# 50S ribosomal protein L17, chloroplastic (A0A0R0HJR9) in Glycine max

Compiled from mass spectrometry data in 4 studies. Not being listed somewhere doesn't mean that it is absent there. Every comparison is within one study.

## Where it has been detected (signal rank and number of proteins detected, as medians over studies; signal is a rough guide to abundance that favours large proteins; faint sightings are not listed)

• leaf; no. 1300 of 4500 (2 studies, 1100 to 1400)
• seed; no. 1900 of 3500 (1 study)
• alternative protein food; no. 2500 of 4300 (1 study)